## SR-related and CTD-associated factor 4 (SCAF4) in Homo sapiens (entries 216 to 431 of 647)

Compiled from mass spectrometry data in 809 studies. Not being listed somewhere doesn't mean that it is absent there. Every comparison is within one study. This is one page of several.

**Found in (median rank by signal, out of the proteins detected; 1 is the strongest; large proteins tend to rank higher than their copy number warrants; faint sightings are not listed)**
  DAOY cells	no. 2300 of 5900 (2 studies, 1700 to 3000)
  dermal microvascular endothelial cells	no. 2500 of 6700 (2 studies, 1800 to 3100)
  MD55A3 cells	no. 2700 of 7700 (1 study)
  SUP-T1 cells	no. 1700 of 3100 (1 study)
  HPB-ALL cells	no. 1700 of 3200 (1 study)
  brain microvascular endothelial cells	no. 2400 of 6300 (2 studies, 1900 to 3000)
  medulloblastoma tumor	no. 2800 of 8300 (1 study)
  HepG2 cells	no. 2500 of 7000 (16 studies, middle half 2400 to 3000)
  LGG275 astrocytoma cells	no. 2200 of 5300 (1 study)
  Kasumi-1 cells	no. 2000 of 4500 (3 studies, 2000 to 2200)
  MOLM-13 cells	no. 2300 of 5800 (3 studies, 1800 to 2800)
  renal proximal tubular epithelial cells (Homo sapiens with BK polyomavirus)	no. 2700 of 7500 (1 study)
  renal proximal tubular epithelial cells	no. 2700 of 7500 (1 study)
  SW480 cells	no. 2600 of 6900 (7 studies, 1400 to 4000)
  colorectal tumor	no. 2800 of 8000 (2 studies, 2100 to 3500)
  U-87 MG cells	no. 2800 of 7900 (2 studies, 2600 to 3000)
  NBL-S cells	no. 1900 of 3900 (1 study)
  CHME3 cells	no. 1900 of 3800 (1 study)
  SW1710 cells	no. 1600 of 2500 (1 study)
  2102Ep cells	no. 1800 of 3200 (1 study)
  MOLT-16 cells	no. 1800 of 3400 (1 study)
  hematopoietic stem cells	no. 1900 of 3500 (1 study)
  MRC-5 cells	no. 2400 of 5900 (1 study)
  Caco-2 cells	no. 2200 of 4900 (4 studies, 1900 to 3800)
  143B cells	no. 2100 of 4500 (1 study)
  LPS141 cells	no. 2600 of 6600 (1 study)
  dermal fibroblasts	no. 2400 of 5900 (5 studies, 1200 to 4000)
  induced hepatocytes	no. 2400 of 5900 (1 study)
  BeWo b30 cells	no. 2000 of 4000 (1 study)
  iPSC-derived endothelial cells	no. 2600 of 6700 (1 study)
  metastatic pancreatic ductal adenocarcinoma tumor	no. 2600 of 7000 (1 study)
  gingival fibroblasts (Homo sapiens with Human alphaherpesvirus 1)	no. 2300 of 5200 (1 study)
  C3A cells	no. 1900 of 3400 (1 study)
  VCaP cells	no. 2700 of 7100 (1 study)
  MelJuSo cells	no. 2600 of 6700 (1 study)
  A431/CCKBR cells	no. 1900 of 3500 (1 study)
  HL-60 cells	no. 2400 of 5700 (3 studies, 2100 to 2600)
  NCI-H2030 cells	no. 2500 of 6200 (1 study)
  articular chondrocytes	no. 2700 of 7200 (1 study)
  MRC-5 cells (Homo sapiens with Simian adenovirus Y25 with Severe acute respiratory syndrome coronavirus 2)	no. 2500 of 5900 (1 study)
  EBC-1 cells	no. 2700 of 7100 (1 study)
  H9 embryonic stem cells	no. 2200 of 4600 (1 study)
  SD-1 cells	no. 2400 of 5700 (1 study)
  hESC-derived organoids	no. 2700 of 7200 (1 study)
  SK-MEL-2 cells	no. 2600 of 6600 (1 study)
  cultured cancer cells	no. 3000 of 8300 (1 study)
  LS180 cells	no. 3400 of 11000 (1 study)
  HPAC cells	no. 2500 of 6100 (1 study)
  KGN cells	no. 2200 of 4600 (2 studies, 2100 to 2300)
  MM.1S cells	no. 2400 of 5600 (6 studies, 1500 to 3500)
  NCI-H1975 cells	no. 2900 of 7900 (1 study)
  GP2d cells	no. 2600 of 6200 (1 study)
  brain organoids (Homo sapiens with Oropouche virus)	no. 2400 of 5200 (1 study)
  NCI-H660 cells	no. 3200 of 9500 (1 study)
  CD4+CCR6+ T cells	no. 2300 of 5000 (1 study)
  mobilized peripheral blood CD34+ cells	no. 3000 of 8300 (1 study)
  Huh7 cells (Homo sapiens with MERS coronavirus)	no. 2700 of 6900 (1 study)
  SeAx cells	no. 1900 of 3500 (1 study)
  CD8+ T cells	no. 1700 of 2800 (2 studies, 1500 to 2000)
  SKM-1 cells	no. 2600 of 6000 (1 study)
  intermediate monocytes	no. 2100 of 4100 (1 study)
  GAMG cells	no. 2900 of 7400 (1 study)
  Hep3B2.1-7 cells	no. 2700 of 6600 (1 study)
  HT-29 cells	no. 2800 of 7100 (6 studies, 1700 to 4100)
  T cells	no. 2200 of 4600 (4 studies, 1800 to 3300)
  MAST109 cells	no. 3100 of 8700 (1 study)
  pancreatic tumor	no. 3000 of 8200 (2 studies, 2600 to 3500)
  H1299 cells	no. 2900 of 7300 (3 studies, 2400 to 3800)
  retinal pigment epithelium	no. 2800 of 7100 (1 study)
  HaCaT cells	no. 2800 of 7100 (4 studies, 2000 to 2900)
  Calu-3 cells (Homo sapiens with Severe acute respiratory syndrome coronavirus 2)	no. 2900 of 7400 (4 studies, 1800 to 3800)
  thymus	no. 1900 of 3100 (1 study)
  NCI-H1568 cells	no. 2900 of 7200 (1 study)
  astrocytes (Homo sapiens with Severe acute respiratory syndrome coronavirus 2)	no. 2500 of 5600 (1 study)
  DLD-1 cells	no. 2200 of 4200 (8 studies, middle half 1900 to 2800)
  vertebra	no. 2600 of 5700 (1 study)
  KCNR cells	no. 3200 of 8700 (1 study)
  HGEK-16 gingival keratinocytes	no. 1900 of 3100 (1 study)
  induced neurons	no. 2800 of 6700 (4 studies, 1800 to 4000)
  BT-474 cells	no. 2700 of 6100 (3 studies, 1700 to 3000)
  MDA-MB-231 cells	no. 2400 of 4900 (23 studies, middle half 1900 to 2900)
  A549-ACE2 cells (Homo sapiens with Severe acute respiratory syndrome coronavirus 2)	no. 2600 of 5700 (3 studies, 1400 to 3900)
  1321N1 cells	no. 3600 of 11000 (1 study)
  Mast97 cells	no. 3200 of 8700 (1 study)
  MCF10A cells	no. 3000 of 7300 (4 studies, 2200 to 3800)
  SK-N-BE(2)-C cells	no. 2400 of 4700 (1 study)
  heart left ventricle	no. 2900 of 6800 (2 studies, 1200 to 4600)
  T47D cells	no. 2300 of 4200 (4 studies, 1700 to 3000)
  RH36 cells	no. 2300 of 4300 (1 study)
  lentoid bodies	no. 3300 of 8700 (1 study)
  HSMM-C3 cells	no. 2300 of 4100 (1 study)
  A549 cells (Homo sapiens with Simian adenovirus Y25 with Severe acute respiratory syndrome coronavirus 2)	no. 2800 of 6400 (1 study)
  1BR3-hTERT cells	no. 3000 of 7400 (1 study)
  OPM-2 cells	no. 3200 of 8100 (1 study)
  brainstem organoids	no. 1900 of 3000 (1 study)
  cervical squamous cell carcinoma cells	no. 2800 of 6300 (1 study)
  UM-UC-3 cells	no. 2300 of 4100 (2 studies, 1200 to 3400)
  pelvis	no. 2600 of 5400 (1 study)
  LUHMES cells	no. 2400 of 4700 (2 studies, 1300 to 3600)
  lymphoblastoid cells	no. 2100 of 3600 (2 studies, 1700 to 2600)
  MEL202 R625G-DEG cells	no. 3200 of 7900 (1 study)
  AsPC-1 cells	no. 2600 of 5300 (2 studies, 2500 to 2700)
  iPSC-derived microglia	no. 2900 of 6700 (2 studies, 2100 to 3800)
  HGEK-16 gingival keratinocytes (Homo sapiens with Aggregatibacter aphrophilus)	no. 2100 of 3300 (1 study)
  A549 cells	no. 3000 of 6900 (21 studies, middle half 2700 to 3500)
  HUVEC-CS cells	no. 2800 of 5900 (1 study)
  leukemic stem/progenitor cells	no. 3200 of 7800 (1 study)
  RPE1 cells	no. 2600 of 5100 (2 studies, 2500 to 2700)
  SK-N-BE(2) cells	no. 2900 of 6600 (2 studies, 2200 to 3600)
  MCF-7 cells	no. 2800 of 5900 (20 studies, middle half 2400 to 3100)
  A673 cells	no. 2800 of 5900 (2 studies, 2700 to 2900)
  naive pluripotent stem cells	no. 2400 of 4300 (1 study)
  A549 cells (Homo sapiens with Influenza B virus)	no. 2700 of 5300 (1 study)
  skin fibroblasts	no. 2400 of 4300 (4 studies, 1500 to 5200)
  PeTa cells	no. 2200 of 3700 (1 study)
  SW1463 cells	no. 3400 of 8600 (1 study)
  A549-ACE2 cells	no. 2800 of 5700 (3 studies, 1400 to 3700)
  NIH:OVCAR-3 cells	no. 2600 of 4900 (1 study)
  SiHa cells (Homo sapiens with Human papillomavirus type 16)	no. 2300 of 3900 (1 study)
  dental pulp stem cells	no. 2400 of 4400 (1 study)
  A375 cells	no. 2900 of 6100 (9 studies, middle half 2400 to 3400)
  HCT116 cells	no. 2900 of 5900 (24 studies, middle half 2500 to 3300)
  craniopharyngioma	no. 2200 of 3600 (1 study)
  BT-549 cells	no. 2900 of 6100 (2 studies, 2700 to 3200)
  ChiPS4 cells	no. 2300 of 3900 (1 study)
  keratinocytes	no. 2400 of 4200 (1 study)
  iPSC-derived cardioids	no. 2500 of 4600 (1 study)
  lung	no. 3700 of 9800 (2 studies, 2700 to 4800)
  liver spheroids	no. 2900 of 5900 (1 study)
  Huh7 xenograft tumor (Homo sapiens with Mus musculus)	no. 2500 of 4400 (1 study)
  SK-MEL-147 cells	no. 3400 of 8000 (1 study)
  activated CD4+ T cells	no. 2200 of 3400 (1 study)
  22Rv1 cells	no. 3200 of 7000 (2 studies, 2500 to 3800)
  astrocytes (Homo sapiens with Human immunodeficiency virus 1 with Severe acute respiratory syndrome coronavirus 2)	no. 2800 of 5600 (1 study)
  WM239A cells	no. 3200 of 7200 (1 study)
  HaCaT cells (Homo sapiens with Human alphaherpesvirus 1)	no. 2900 of 5800 (1 study)
  HT-1080 cells	no. 3500 of 8500 (2 studies, 2900 to 4100)
  induced regulatory T cells	no. 2200 of 3500 (1 study)
  SaOS-2 cells	no. 2800 of 5400 (2 studies, 1400 to 4200)
  low-grade serous ovarian carcinoma cell lines	no. 2800 of 5500 (1 study)
  HSC-6 cells	no. 2200 of 3200 (1 study)
  cortical organoids	no. 2600 of 4700 (2 studies, 1900 to 3400)
  iPSC-derived astrocytes (Homo sapiens with JC polyomavirus)	no. 3300 of 7600 (1 study)
  AGS cells	no. 2800 of 5300 (3 studies, 2300 to 3000)
  NCI-H292 cells	no. 3000 of 6000 (1 study)
  monocyte-derived macrophages	no. 2900 of 5700 (3 studies, 2400 to 3600)
  A549 cells (Homo sapiens with Influenza A virus)	no. 3200 of 7100 (4 studies, 2400 to 6000)
  LNCaP cells	no. 3000 of 6100 (6 studies, 1400 to 5800)
  urinary bladder	no. 2600 of 4600 (1 study)
  granulosa cells	no. 2800 of 5200 (2 studies, 2700 to 2800)
  peripheral blood leukocytes	no. 2500 of 4100 (1 study)
  proximal tubular epithelial cells	no. 3100 of 6400 (1 study)
  HBEC3-KT cells	no. 2700 of 4600 (1 study)
  colon mucosa	no. 2700 of 4900 (1 study)
  diffuse intrinsic pontine glioma cells	no. 2300 of 3300 (1 study)
  colorectal cancer organoids	no. 3100 of 6300 (2 studies, 2000 to 4300)
  SCC-25 cells	no. 2200 of 3300 (1 study)
  HCT-15 cells	no. 3000 of 5900 (2 studies)
  LX-2 cells	no. 3400 of 7300 (2 studies, 2300 to 4400)
  RPMI-8226 cells	no. 3100 of 6200 (2 studies, 2300 to 3900)
  osteosarcoma cells	no. 3300 of 7100 (1 study)
  bladder cancer cell lines	no. 2800 of 4900 (1 study)
  Calu-3 cells	no. 3400 of 7400 (2 studies, 3300 to 3600)
  iPSC-derived retinal pigment epithelium	no. 3500 of 7600 (1 study)
  pancreas	no. 3200 of 6200 (1 study)
  umbilical vein endothelial cells	no. 3000 of 5600 (2 studies, 2900 to 3100)
  luminal progenitor cells	no. 3100 of 5800 (1 study)
  HFFF2 cells	no. 3300 of 6700 (1 study)
  U2OS cells	no. 3300 of 6500 (14 studies, middle half 2500 to 3800)
  kidney	no. 3000 of 5400 (2 studies, 2600 to 3400)
  glioblastoma stem cells	no. 2400 of 3400 (1 study)
  transplanted colon organoids	no. 3300 of 6700 (1 study)
  A1847 cells	no. 2700 of 4400 (1 study)
  ovarian tumor	no. 3500 of 7300 (3 studies, 2900 to 3700)
  melanoma	no. 3500 of 7400 (2 studies, 3400 to 3600)
  monocyte-derived mature dendritic cells	no. 2500 of 3800 (1 study)
  adrenal gland	no. 3400 of 6900 (2 studies, 3100 to 3800)
  ARPE-19 cells	no. 3700 of 8300 (1 study)
  A549-hACE2 cells (Homo sapiens with Severe acute respiratory syndrome coronavirus 2)	no. 3400 of 6700 (1 study)
  N/TERT keratinocytes	no. 2800 of 4700 (1 study)
  Flp-In T-REx 293 cells	no. 3800 of 8300 (1 study)
  glioblastoma cells	no. 3400 of 6800 (4 studies, 1500 to 3500)
  mature monocyte-derived dendritic cells (Homo sapiens with human herpesvirus 1)	no. 2500 of 3800 (1 study)
  organotypic epidermis	no. 3400 of 6700 (1 study)
  SK-HEP-1 cells	no. 2500 of 3600 (1 study)
  iPSC-derived myoblasts	no. 3100 of 5700 (1 study)
  exocrine pancreas	no. 3200 of 5800 (2 studies, 2500 to 3900)
  astrocytes	no. 3100 of 5600 (1 study)
  Panc-1 cells	no. 3400 of 6600 (5 studies, 1900 to 3700)
  CaOV3 cells	no. 3000 of 5000 (1 study)
  Ewing sarcoma xenograft tumors (Homo sapiens with Mus musculus)	no. 3100 of 5600 (1 study)
  U251 cells	no. 3100 of 5400 (3 studies, 2000 to 4400)
  breast tumor	no. 2900 of 4700 (4 studies, 2000 to 4000)
  hepatocytes	no. 3000 of 5200 (1 study)
  iPSC-derived cardiomyocyte differentiation culture	no. 2800 of 4400 (1 study)
  AC16 cells (Homo sapiens with Severe acute respiratory syndrome coronavirus 2)	no. 2800 of 4400 (1 study)
  HUVEC	no. 3700 of 7500 (4 studies, 2700 to 4300)
  blood neutrophils	no. 2900 of 4500 (3 studies, 2000 to 3100)
  A549-hACE2 cells	no. 3500 of 6700 (1 study)
  HFF-1 cells	no. 3600 of 7200 (2 studies, 3500 to 3800)
  endothelial cells	no. 2800 of 4300 (1 study)
  aortic endothelial cells	no. 3400 of 6100 (2 studies, 2600 to 4200)
  Caco-2 cells (Homo sapiens with Severe acute respiratory syndrome coronavirus 2)	no. 3000 of 4900 (3 studies, 2400 to 3800)
  HCC1937 cells	no. 2700 of 4100 (1 study)
  colorectal adenoma	no. 3400 of 6300 (2 studies, 2600 to 4200)
  limbal epithelial stem cells	no. 2800 of 4100 (1 study)
  SUM159PT cells	no. 3500 of 6400 (3 studies, 1900 to 4300)
  kidney tubular epithelial cells	no. 4200 of 9200 (1 study)
  synovial membrane	no. 3700 of 7000 (1 study)
  endothelial colony forming cells	no. 4000 of 8300 (1 study)
  MDA-MB-415 cells	no. 2800 of 4000 (1 study)
  lung endothelial cells	no. 4100 of 8500 (1 study)
  ERα-CALUX cells	no. 3000 of 4700 (1 study)
  iPS cells	no. 2900 of 4300 (3 studies, 2100 to 2900)
  left ventricle	no. 3700 of 6700 (2 studies, 3100 to 4300)
  pleura	no. 3300 of 5500 (1 study)